**cobB (NAD-dependent protein deacylase), Escherichia coli**

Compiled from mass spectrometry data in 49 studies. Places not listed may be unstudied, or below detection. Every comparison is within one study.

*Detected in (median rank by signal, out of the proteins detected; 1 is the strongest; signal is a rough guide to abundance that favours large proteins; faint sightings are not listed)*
cultured cells	rank 930 of 2000 (42 studies, middle half 760 to 1100)
cultured cells (Escherichia coli with Escherichia phage hildybeyeler)	rank 1200 of 2400 (1 study)
cultured cells (Escherichia coli with Escherichia virus T7)	rank 1500 of 2700 (1 study)
biofilm	rank 1400 of 2100 (2 studies, 1200 to 1600)
biofilm (Proteus mirabilis with Escherichia coli)	rank 2900 of 5300 (1 study)
biofilm (Proteus mirabilis with Escherichia coli with Enterococcus faecalis)	rank 3100 of 5700 (1 study)

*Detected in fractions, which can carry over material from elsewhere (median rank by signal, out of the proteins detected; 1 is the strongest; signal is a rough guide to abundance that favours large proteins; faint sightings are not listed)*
cultured cells, 50S ribosomal subunits	rank 120 of 560 (1 study)
cultured cells, soluble high molecular weight fraction	rank 490 of 1800 (1 study)

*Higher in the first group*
exponential phase vs lag phase, in OOPS interphase (protein-RNA adducts) from UV-cross-linked Escherichia coli K-12 DH5α cells grown in M9LB medium: 1.7× (n=3)
evolved K4Me2 vs K4e parental strain, in engineered formatotrophic Escherichia coli K4 strains: 1.8× (n=3)

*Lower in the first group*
fur deletion vs wild type, aerobic growth, in Escherichia coli K-12 MG1655 cells grown in MOPS glucose minimal medium: 1.6× (n=3)